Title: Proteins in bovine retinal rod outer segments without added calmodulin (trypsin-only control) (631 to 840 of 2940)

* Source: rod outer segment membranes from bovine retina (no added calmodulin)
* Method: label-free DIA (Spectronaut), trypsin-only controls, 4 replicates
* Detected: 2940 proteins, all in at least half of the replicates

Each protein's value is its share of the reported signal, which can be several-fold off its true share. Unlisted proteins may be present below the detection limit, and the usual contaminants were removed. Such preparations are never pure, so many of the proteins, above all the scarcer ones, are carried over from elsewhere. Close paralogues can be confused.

* INA Alpha-internexin	0.018%
* MRAS MRAS protein	0.017%
* RCN1 Reticulocalbin-1	0.017%
* NCALD Neurocalcin-delta	0.017%
* ARMC10 Armadillo repeat containing 10	0.017%
* RPL6 Large ribosomal subunit protein eL6	0.017%, annotated in: cytoplasm and cytosol
* EPB41L1 Protein 4.1	0.017%
* RPL7 Large ribosomal subunit protein uL30	0.017%, annotated in: cytoplasm
* CNP 2',3'-cyclic-nucleotide 3'-phosphodiesterase	0.017%, annotated in: membrane and melanosome
* CD200 CD200 molecule	0.017%
* RPL14 Large ribosomal subunit protein eL14	0.017%
* ATP6V1G2 V-type proton ATPase subunit G 2	0.017%, annotated in: melanosome and cytoplasmic vesicle
* RPS4 Small ribosomal subunit protein eS4	0.017%
* CHMP1B Charged multivesicular body protein 1b	0.017%, annotated in: cytoplasm and cytosol
* ARL13B ADP ribosylation factor like GTPase 13B	0.017%
* PCBP1 Poly(rC)-binding protein 1	0.017%, annotated in: nucleus and cytoplasm
* SORCS2 VPS10 domain-containing receptor SorCS2	0.017%
* HMGB2 High mobility group protein B2	0.017%, annotated in: nucleus and chromosome
* UQCRQ Cytochrome b-c1 complex subunit 8	0.017%, annotated in: mitochondrion
* PCMT1 Protein-L-isoaspartate(D-aspartate) O-methyltransferase	0.017%, annotated in: cytoplasm and cytosol
* ARF1/ARF3 ADP-ribosylation factor 1	0.017%, annotated in: Golgi and synapse
* NCKAP1 Nck-associated protein 1	0.017%
* MPP2 MAGUK p55 scaffold protein 2	0.017%
* PPP2CA Serine/threonine-protein phosphatase 2A catalytic subunit alpha isoform	0.017%, annotated in: cytoplasm and nucleus
* CERS4 Ceramide synthase 4	0.017%, annotated in: endoplasmic reticulum
* ARL6IP5 PRA1 family protein 3	0.017%, annotated in: endoplasmic reticulum and cell membrane
* MAPT Microtubule-associated protein	0.016%
* NDUFS2 NADH dehydrogenase [ubiquinone] iron-sulfur protein 2, mitochondrial	0.016%, annotated in: mitochondrion
* SLC7A5 Blood-brain barrier large neutral amino acid transporter	0.016%
* CD58 CD58 molecule	0.016%
* PDE6C Phosphodiesterase	0.016%
* MAOA Amine oxidase [flavin-containing] A	0.016%, annotated in: mitochondrion
* RAN GTP-binding nuclear protein Ran	0.016%, annotated in: nucleus and cytoplasm
* IGF1R Tyrosine-protein kinase receptor	0.016%
* CAT Catalase	0.016%, annotated in: peroxisome
* PPA1 Inorganic pyrophosphatase	0.016%, annotated in: cytoplasm
* FKBP2 Peptidyl-prolyl cis-trans isomerase FKBP2	0.016%, annotated in: endoplasmic reticulum
* CCNY CCNY protein	0.016%
* PDCD6IP Programmed cell death 6-interacting protein	0.016%
* GJD2 Gap junction delta-2 protein	0.016%, annotated in: cell membrane and cell junction
* HSD17B4 Peroxisomal multifunctional enzyme type 2	0.016%
* A0A3Q1LUB6	0.016%
* LMAN2 LMAN2 protein	0.016%
* GNGT2 Guanine nucleotide-binding protein G(I)/G(S)/G(O) subunit gamma-T2	0.016%, annotated in: cell membrane
* CAPZA2 F-actin-capping protein subunit alpha-2	0.016%
* RPL7A Large ribosomal subunit protein eL8	0.016%, annotated in: cytoplasm
* CLTB Clathrin light chain	0.016%
* NDUFAB1 Acyl carrier protein, mitochondrial	0.016%, annotated in: mitochondrion
* CDIP1 Cell death-inducing p53-target protein 1	0.016%, annotated in: late endosome membrane and lysosome
* CPNE1 Copine-1	0.016%, annotated in: nucleus and cytoplasm
* LYNX1 Ly-6/neurotoxin-like protein 1	0.016%, annotated in: cell membrane and cell projection
* PTGR1 Prostaglandin reductase 1	0.016%
* SNCG Gamma-synuclein	0.016%, annotated in: cytoplasm and perinuclear region
* RPL4 Large ribosomal subunit protein uL4	0.016%, annotated in: cytoplasm
* TPM3 Tropomyosin alpha-3 chain	0.016%, annotated in: cytoplasm and cytoskeleton
* PPIF Peptidyl-prolyl cis-trans isomerase F, mitochondrial	0.016%, annotated in: mitochondrion
* CRYZ Zeta-crystallin	0.016%, annotated in: cytoplasm
* SCRN1 Secernin-1	0.016%, annotated in: cytoplasm
* LAMTOR5 Ragulator complex protein LAMTOR5	0.016%, annotated in: lysosome and cytoplasm
* SLC12A2 Solute carrier family 12 member 2	0.016%
* HCN1 Hyperpolarization activated cyclic nucleotide gated potassium channel 1	0.016%
* AIFM1 Apoptosis-inducing factor 1, mitochondrial	0.016%
* NDUFA10 NADH dehydrogenase [ubiquinone] 1 alpha subcomplex subunit 10, mitochondrial	0.016%
* CNDP2 Cytosolic non-specific dipeptidase	0.016%, annotated in: cytoplasm
* SLC25A12 SLC25A12 protein	0.016%
* CAMK2G calcium/calmodulin-dependent protein kinase	0.016%
* RPL23 Large ribosomal subunit protein uL14	0.016%, annotated in: cytoplasm
* ALDH9A1 4-trimethylaminobutyraldehyde dehydrogenase	0.016%, annotated in: cytoplasm and cytosol
* TMX3 Protein disulfide-isomerase TMX3	0.016%
* PREB Prolactin regulatory element-binding protein	0.016%
* DCTN2 Dynactin subunit 2	0.015%, annotated in: cytoplasm and cytoskeleton
* HINT1 Adenosine 5'-monophosphoramidase HINT1	0.015%, annotated in: cytoplasm and nucleus
* AGO1 Protein argonaute-1	0.015%
* NDUFS5 NADH dehydrogenase [ubiquinone] iron-sulfur protein 5	0.015%, annotated in: mitochondrion
* PPP3CC Serine/threonine-protein phosphatase	0.015%
* MARCKSL1 MARCKS-related protein	0.015%, annotated in: cytoplasm and cytoskeleton
* Ociad1 OCIA domain-containing protein 1	0.015%, annotated in: endosome
* A0A3Q1M3L6 Ig-like domain-containing protein	0.015%
* CYFIP1 Cytoplasmic FMR1-interacting protein	0.015%
* ITGAV Integrin alpha-V	0.015%, annotated in: cell membrane and cell junction
* AKR1A1 Aldo-keto reductase family 1 member A1	0.015%, annotated in: cytoplasm and cytosol
* ANXA11 Annexin A11	0.015%, annotated in: cytoplasm and melanosome
* NDUFV3 NADH dehydrogenase [ubiquinone] flavoprotein 3, mitochondrial	0.015%
* A0A3Q1LRY4	0.015%
* RPL3 Large ribosomal subunit protein uL3	0.015%, annotated in: nucleus and nucleolus
* ARF4 ADP-ribosylation factor 4	0.015%, annotated in: Golgi and membrane
* SYNGR3 Synaptogyrin-3	0.015%, annotated in: cytoplasmic vesicle and secretory vesicle
* GAP43 Neuromodulin	0.015%, annotated in: cell membrane and cell projection
* EWSR1 EWS RNA binding protein 1	0.015%
* RDH11 NADP-retinol dehydrogenase	0.015%
* CD151 CD151 antigen	0.015%, annotated in: cell membrane
* MTCH1 Mitochondrial carrier homolog 1	0.015%
* NAPB Beta-soluble NSF attachment protein	0.015%, annotated in: membrane
* PYCR3 Pyrroline-5-carboxylate reductase 3	0.015%, annotated in: cytoplasm
* AQP4 Aquaporin-4	0.015%, annotated in: cell membrane and basolateral cell membrane
* PTPRD Receptor-type tyrosine-protein phosphatase delta	0.015%
* RDH5 Retinol dehydrogenase 5	0.015%, annotated in: endoplasmic reticulum and microsome membrane
* DYNLL1 Dynein light chain 1, cytoplasmic	0.015%, annotated in: cytoplasm and cytoskeleton
* SLC1A5 Neutral amino acid transporter B(0)	0.015%, annotated in: cell membrane and melanosome
* TMED2 RNP24	0.015%
* ADAM10 Disintegrin and metalloproteinase domain-containing protein 10	0.015%, annotated in: Golgi and cell membrane
* RPL19 Large ribosomal subunit protein eL19	0.015%, annotated in: cytoplasm
* TPP1 Tripeptidyl-peptidase 1	0.015%, annotated in: lysosome and melanosome
* NECTIN1 Nectin-1	0.015%
* AK1 Adenylate kinase isoenzyme 1	0.015%, annotated in: cytoplasm
* GNAI3 Guanine nucleotide binding protein (G protein), alpha inhibiting activity polypeptide 3	0.015%
* PPP3R1 Calcineurin subunit B type 1	0.015%, annotated in: cytoplasm and cytosol
* LYPLA1 Acyl-protein thioesterase 1	0.014%, annotated in: cytoplasm and cell membrane
* ASPH Aspartyl/asparaginyl beta-hydroxylase	0.014%, annotated in: endoplasmic reticulum
* SLC25A5 ADP/ATP translocase 2	0.014%, annotated in: mitochondrion and membrane
* CAV2 Caveolin-2	0.014%, annotated in: nucleus and cytoplasm
* BIN1 Myc box-dependent-interacting protein 1	0.014%
* CHP1 Calcineurin B homologous protein 1	0.014%, annotated in: nucleus and cytoplasm
* TBC1D10A TBC1 domain family member 10A	0.014%
* TXN Thioredoxin	0.014%, annotated in: nucleus and cytoplasm
* DNAJA2 DnaJ homolog subfamily A member 2	0.014%, annotated in: membrane
* AAK1 AP2-associated protein kinase 1	0.014%
* SCAMP3 Secretory carrier-associated membrane protein 3	0.014%, annotated in: membrane
* PON2 Serum paraoxonase/arylesterase 2	0.014%, annotated in: membrane
* RAB9A small monomeric GTPase	0.014%
* RBM39 RNA binding motif protein 39	0.014%
* NDRG3 Protein NDRG3	0.014%
* DBI Acyl-CoA-binding protein	0.014%, annotated in: endoplasmic reticulum and Golgi
* NCSTN Nicastrin	0.014%
* FARSA Phenylalanine--tRNA ligase alpha subunit	0.014%
* GHITM Growth hormone inducible transmembrane protein	0.014%
* RPL13 Large ribosomal subunit protein eL13	0.014%, annotated in: cytoplasm
* HADHB Trifunctional enzyme subunit beta, mitochondrial	0.014%, annotated in: mitochondrion and endoplasmic reticulum
* CACNA2D1 Calcium voltage-gated channel auxiliary subunit alpha2delta 1	0.014%
* SLC17A7 Vesicular glutamate transporter 1	0.014%, annotated in: cytoplasmic vesicle and secretory vesicle
* SERPINH1 Serpin H1	0.014%, annotated in: endoplasmic reticulum
* HSPA12A Heat shock 70 kDa protein 12A	0.014%
* ERMN Ermin	0.014%, annotated in: cytoplasm and cytoskeleton
* AFG3L2 Mitochondrial inner membrane m-AAA protease component AFG3L2	0.014%, annotated in: mitochondrion
* MYH9 Myosin-9	0.014%
* RPL10 Large ribosomal subunit protein uL16	0.014%, annotated in: cytoplasm
* TFRC Transferrin receptor protein 1	0.014%
* STOML2 Stomatin-like protein 2, mitochondrial	0.014%, annotated in: cell membrane and mitochondrion
* YKT6 Synaptobrevin homolog YKT6	0.014%, annotated in: cytoplasm and cytosol
* RCN2 Reticulocalbin-2	0.014%
* LANCL2 LanC-like protein 2	0.014%
* GSTM4 Glutathione S-transferase	0.013%
* GPR37 G protein-coupled receptor 37	0.013%
* HEBP1 Heme-binding protein 1	0.013%, annotated in: cytoplasm
* PLEKHB2 Pleckstrin homology domain containing B2	0.013%
* FLOT2 Flotillin-2	0.013%, annotated in: cell membrane and membrane
* THEM6 Protein THEM6	0.013%, annotated in: secreted
* TSC22D4 TSC22 domain family member 4	0.013%
* GPHN Gephyrin	0.013%
* NPC1 NPC1 protein	0.013%
* HNRNPM Heterogeneous nuclear ribonucleoprotein M	0.013%
* GNB4 G protein subunit beta 4	0.013%
* PCBD1 Pterin-4-alpha-carbinolamine dehydratase	0.013%, annotated in: cytoplasm and nucleus
* EEF2 Elongation factor 2	0.013%, annotated in: cytoplasm and nucleus
* CAMK2B Calcium/calmodulin-dependent protein kinase type II subunit beta	0.013%, annotated in: cytoplasm and cytoskeleton
* CSPG5 Chondroitin sulfate proteoglycan 5	0.013%
* PSMB6 Proteasome subunit beta type-6	0.013%, annotated in: cytoplasm and nucleus
* AP2S1 AP-2 complex subunit sigma	0.013%, annotated in: cell membrane and membrane
* KIT Mast/stem cell growth factor receptor Kit	0.013%, annotated in: cell membrane
* COMT Catechol O-methyltransferase	0.013%
* NIPSNAP2 Glioblastoma amplified sequence	0.013%
* ABHD8 Protein ABHD8	0.013%, annotated in: cytoplasm
* CD99L2 CD99 antigen-like protein 2	0.013%, annotated in: cell membrane and cell junction
* IGSF21 Immunoglobulin superfamily member 21	0.013%
* NCL Nucleolin	0.013%
* CISD3 MLLT6, PHD finger containing	0.013%
* PFN1 Profilin-1	0.013%, annotated in: cytoplasm and cytoskeleton
* AARS1 Alanine--tRNA ligase	0.013%
* HNRNPD Heterogeneous nuclear ribonucleoprotein D0	0.013%
* ERP44 Endoplasmic reticulum resident protein 44	0.013%, annotated in: endoplasmic reticulum
* CDHR1 Cadherin-related family member 1	0.013%
* CAPZB F-actin-capping protein subunit beta	0.013%, annotated in: cytoplasm and cytoskeleton
* C2CD2L C2CD2L protein	0.013%
* NUCB1 Nucleobindin-1	0.013%, annotated in: Golgi and cytoplasm
* NDUFA5 NADH dehydrogenase [ubiquinone] 1 alpha subcomplex subunit 5	0.013%, annotated in: mitochondrion
* CRYAA Alpha-crystallin A chain	0.013%, annotated in: cytoplasm and nucleus
* HNRNPH1 Heteroous nuclear ribonucleoprotein H1	0.013%
* WFS1 Wolframin	0.013%
* ARHGDIA Rho GDP-dissociation inhibitor 1	0.013%, annotated in: cytoplasm
* EFR3A Protein EFR3 homolog A	0.013%
* AP2A2 AP-2 complex subunit alpha-2	0.013%, annotated in: cell membrane and membrane
* TMX1 Thioredoxin-related transmembrane protein 1	0.013%, annotated in: endoplasmic reticulum and mitochondrion
* A0A3Q1M5R6	0.013%
* BCAM Basal cell adhesion molecule	0.013%, annotated in: cell membrane
* ITGB5 Integrin beta	0.013%
* CCDC126 Coiled-coil domain-containing protein 126	0.012%, annotated in: secreted
* SLC25A13 Electrogenic aspartate/glutamate antiporter SLC25A13, mitochondrial	0.012%
* PHPT1 14 kDa phosphohistidine phosphatase	0.012%, annotated in: cytoplasm
* NDUFA13 NADH dehydrogenase [ubiquinone] 1 alpha subcomplex subunit 13	0.012%, annotated in: mitochondrion and nucleus
* RPL22 Large ribosomal subunit protein eL22	0.012%
* COX6A1 Cytochrome c oxidase subunit 6A1, mitochondrial	0.012%, annotated in: mitochondrion
* AHNAK AHNAK nucleoprotein	0.012%
* SEPTIN2 Septin-2	0.012%, annotated in: cytoplasm and cytoskeleton
* FKBP8 peptidylprolyl isomerase	0.012%
* PCDH1 Protocadherin 1	0.012%
* ACAT1 Acetyl-CoA acetyltransferase, mitochondrial	0.012%, annotated in: mitochondrion
* RPL26 Large ribosomal subunit protein uL24	0.012%, annotated in: cytoplasm
* HADHA Trifunctional enzyme subunit alpha, mitochondrial	0.012%
* SEPTIN4 Septin	0.012%
* HSPA6 Heat shock 70 kDa protein 6	0.012%
* PPP2R1A Protein phosphatase 2 scaffold subunit Aalpha	0.012%
* RPS25 Small ribosomal subunit protein eS25	0.012%, annotated in: cytoplasm
* MANF Mesencephalic astrocyte-derived neurotrophic factor	0.012%, annotated in: secreted and endoplasmic reticulum
* VPS4A vesicle-fusing ATPase	0.012%
* RAB33B small monomeric GTPase	0.012%
* EPB41L3 Protein 4.1	0.012%
* C1QBP Complement component 1 Q subcomponent-binding protein, mitochondrial	0.012%, annotated in: mitochondrion and nucleus
* HAGH Hydroxyacylglutathione hydrolase, mitochondrial	0.012%, annotated in: mitochondrion and cytoplasm
* G3N0V0	0.012%
* LRRC59 Leucine-rich repeat-containing protein 59	0.012%, annotated in: microsome membrane and endoplasmic reticulum